Drosophila melanogaster CG1943 (CG1943, isoform A)

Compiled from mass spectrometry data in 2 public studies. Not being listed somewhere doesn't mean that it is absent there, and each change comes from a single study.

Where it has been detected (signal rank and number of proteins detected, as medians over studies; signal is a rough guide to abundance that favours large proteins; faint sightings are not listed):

S2R+ cells  no. 480 of 4200 (1 study)
whole body  no. 1600 of 3100 (1 study)

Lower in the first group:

Fl(2)d knockdown vs lacZ control knockdown [Drosophila S2R+ cells]: 1.8x (n=4)